t-SNARE affecting a late Golgi compartment protein 1 (TLG1), Saccharomyces cerevisiae

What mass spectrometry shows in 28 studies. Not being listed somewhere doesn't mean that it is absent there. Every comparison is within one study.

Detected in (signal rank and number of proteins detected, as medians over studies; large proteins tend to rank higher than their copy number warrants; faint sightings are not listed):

* colonies; no. 1400 of 2500 (1 study)
* cultured cells; no. 2300 of 4000 (25 studies, middle half 1900 to 2600)

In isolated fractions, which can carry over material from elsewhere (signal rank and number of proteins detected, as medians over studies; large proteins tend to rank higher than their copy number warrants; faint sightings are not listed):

* cultured cells, ER membranes, Rtn1 immunoisolation; no. 470 of 2300 (1 study)
* cultured cells, ER membranes, Elo3 immunoisolation; no. 540 of 2100 (1 study)
* cultured cells, 24,000 g pellet; no. 700 of 3400 (1 study)
* cultured cells, carbonate-washed membranes; no. 760 of 2900 (1 study)
* cultured cells, 12,000 g pellet; no. 870 of 3600 (1 study)

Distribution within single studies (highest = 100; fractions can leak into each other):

* fractions of cultured cells: carbonate-washed membranes 100, crude membranes 40, ER membranes, Rtn1 immunoisolation 30, whole 13
* fractions of cultured cells: 24,000 g pellet 100, 12,000 g pellet 89, 6,000 g pellet 33, 78,000 g pellet 31, down to cytosol 4

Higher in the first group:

* tunicamycin (4 h) vs untreated — wild-type Saccharomyces cerevisiae cells grown in SCD medium — 2x (n=4)
* vps1 deletion vs wild type — vacuoles isolated from Saccharomyces cerevisiae cells — 3.7x (n=3)

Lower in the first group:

* atg13 deletion vs wild type, both under nitrogen starvation — Saccharomyces cerevisiae W303-derived yeast cells — 1.6x (n=3)
* desiccated and rehydrated soluble fraction vs total lysate — clarified lysate of Saccharomyces cerevisiae BY4742 cells from log-phase culture — 1.5x (n=3)

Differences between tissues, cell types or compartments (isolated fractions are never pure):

* Elo3-isolated ER membranes vs whole cell lysate — Saccharomyces cerevisiae cells expressing Elo3 bait grown in SCD complete medium — 16x higher (n=3)
* Rtn1-isolated ER membranes vs whole cell lysate — Saccharomyces cerevisiae cells expressing Rtn1 bait grown in SCD complete medium — 19x higher (n=3)